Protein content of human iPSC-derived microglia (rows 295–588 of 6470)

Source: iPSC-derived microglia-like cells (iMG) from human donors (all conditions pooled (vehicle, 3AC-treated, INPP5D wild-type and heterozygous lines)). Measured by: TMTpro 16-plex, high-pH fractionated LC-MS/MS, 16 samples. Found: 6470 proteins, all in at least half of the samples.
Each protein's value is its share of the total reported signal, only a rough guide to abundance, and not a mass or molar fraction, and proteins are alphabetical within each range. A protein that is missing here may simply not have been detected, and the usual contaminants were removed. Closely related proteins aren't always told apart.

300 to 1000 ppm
- ABCC4
- ACAA1
- ACADM
- ACAT2
- ACIN1
- ADAR
- AHCY
- AHCYL1
- AHNAK
- AHSA1
- AMPD3
- ANXA11
- ANXA4
- AP1G1
- AP2A1
- AP2M1
- AP3B1
- AP3D1
- APAF1
- APBB1IP
- APEH
- APOBR
- ARCN1
- ARHGAP25
- ARHGAP45
- ARHGDIA
- ARHGEF1
- ARPC3
- ARPC5
- ARPC5L
- ARRB1
- ATIC
- ATP13A1
- ATP5F1C
- ATP5PD
- ATP6V1B2
- ATP6V1C1
- ATP6V1E1
- BCAP31
- BLVRB
- CAB39
- CAD
- CAPN1
- CASP1
- CCDC88A
- CCT4
- CCT7
- CD101
- CD207
- CHD4
- CNOT1
- CNP
- COLGALT1
- COPB1
- CORO7
- CS
- CSE1L
- CSK
- CTSC
- CTSS
- CUL1
- DARS1
- DBNL
- DCTN1
- DDX39B
- DDX3X
- DDX46
- DEF6
- DHRS7
- DHX15
- DLST
- DNM1L
- DOCK4
- ECH1
- ECHS1
- EEF1D
- EEF1G
- EFTUD2
- EHBP1L1
- EIF3B
- EIF3L
- EIF4G2
- EIF5B
- EPB41L3
- EPS15
- FABP5
- FERMT3
- FKBP15
- FLNA
- FLOT2
- FMNL1
- FUBP1
- FUCA1
- G6PD
- GAA
- GARS1
- GART
- GLOD4
- GNB2
- GNPDA1
- GOLGB1
- GOT1
- GPD2
- GSPT1
- GSR
- GSTK1
- GSTM2
- H2BC26
- H3-7
- HADHB
- HDLBP
- HEXA
- HEXB
- HK2
- HMGA1
- HMGB2
- HNRNPA1
- HNRNPH1
- HNRNPL
- HNRNPR
- HP1BP3
- HSD17B10
- HSPE1
- HUWE1
- IARS1
- IFI16
- IGF2BP1
- IGF2R
- IPO5
- IPO7
- ITGAM
- ITGAV
- ITGAX
- ITGB1
- ITPR2
- IVD
- KCTD12
- KHDRBS1
- KIF5B
- KLC1
- KRT18
- KRT8
- LACTB
- LARS1
- LCP2
- LETM1
- LMNB2
- LPCAT2
- LRP1
- LRRC47
- LRRC59
- LRRFIP1
- LYN
- MAP4
- MAPK1
- MAPRE1
- MAT2A
- MATR3
- MYCBP2
- MYO5A
- NAIP
- NAPA
- NARS1
- NCF1
- NCF4
- NDRG2
- NIBAN2
- NNT
- NONO
- NPC2
- NUP93
- OGDH
- PACSIN2
- PADI2
- PAFAH1B1
- PALD1
- PARK7
- PARVG
- PDIA6
- PDLIM5
- PEBP1
- PGAM1
- PGLS
- PGM1
- PHB2
- PIK3CG
- PITPNA
- PLD4
- PLIN3
- PLXNB2
- PLXNC1
- POLR2A
- PPA2
- PPP1CA
- PRAM1
- PRDX2
- PRDX5
- PRDX6
- PREP
- PRKAR1A
- PRKCSH
- PSMA1
- PSMA3
- PSMA6
- PSMC2
- PSMC3
- PSMC5
- PSMD1
- PSMD2
- PSME1
- PTK2B
- PYGL
- QARS1
- QPRT
- RAB14
- RAB5C
- RABEP1
- RAD50
- RALY
- RAP1A
- RARS1
- RASAL3
- RBMX
- RCC2
- RHOG
- RNH1
- RPL10A
- RPL13
- RPL24
- RPL3
- RPL4
- RPL5
- RPL7
- RPLP0
- RPS10
- RPS11
- RPS19
- RPS2
- RPS4X
- RPS8
- RPS9
- RPSA
- RTCB
- RTN1
- S100A4
- S100B
- SAFB
- SCP2
- SDHA
- SEC31A
- SEPTIN7
- SEPTIN9
- SERBP1
- SERPINB1
- SF3A1
- SF3B2
- SH3KBP1
- SLC25A11
- SLC25A5
- SLC3A2
- SMARCA5
- SMC1A
- SNX2
- SNX5
- SNX6
- SPTAN1
- SPTBN1
- SRSF1
- SSB
- STK4
- SUCLA2
- SUPT16H
- SWAP70
- TAGLN2
- TCOF1
- THRAP3
- TNPO1
- TPM4
- TPT1
- UBA6
- UFL1
- UGP2
- UQCRC1
- UQCRC2
- USO1
- USP15
- VAV1
- VCL
- VDAC2
- VDAC3
- VPS13C
- VPS35
- WDFY4
- ZYX